**Polar metabolites by HILIC positive mode in North Pacific Subtropical Gyre surface plankton at 06:00**

Particulate matter from 15 m depth in the open North Pacific Subtropical Gyre was captured on 0.2 µm filters, which collects the microbial community, and extracted with a two-phase solvent method. The aqueous phase was analysed by hydrophilic interaction chromatography with targeted mass spectrometry in positive mode. These samples were taken at dawn.

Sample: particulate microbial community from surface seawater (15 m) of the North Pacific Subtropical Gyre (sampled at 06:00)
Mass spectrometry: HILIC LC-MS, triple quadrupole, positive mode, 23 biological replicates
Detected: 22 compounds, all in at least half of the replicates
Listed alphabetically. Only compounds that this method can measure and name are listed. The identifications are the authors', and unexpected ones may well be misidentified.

Alanine; Aminobutyric acid; Arginine; Asparagine; Aspartic acid; Choline; Creatine; Cystathionine; Glucosylglycerol; Glutamic acid; Glutamine; Histidine; Isoleucine or Leucine; Lysine.
Methionine; Nicotinic acid or Nicotinamide; Proline; Sarcosine; Serine; Threonine; Tyrosine; Valine.

The panel is dominated by free amino acids, together with small compounds such as the osmolyte glucosylglycerol and the glycine betaine-related choline and sarcosine. Glucosylglycerol is a compatible solute made by marine cyanobacteria.